Title: HVO_1175 (DUF2110 family protein) in Haloferax volcanii

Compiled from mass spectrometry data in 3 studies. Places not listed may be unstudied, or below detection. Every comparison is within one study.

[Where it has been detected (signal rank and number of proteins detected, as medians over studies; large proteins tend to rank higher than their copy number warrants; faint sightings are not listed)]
- cultured cells  no. 390 of 2100 (2 studies, 300 to 470)

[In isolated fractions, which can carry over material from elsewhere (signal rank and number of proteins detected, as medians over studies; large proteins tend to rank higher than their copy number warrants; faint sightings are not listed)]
- cultured cells, membranes  no. 120 of 2200 (1 study)
- cultured cells, soluble fraction  no. 220 of 2200 (1 study)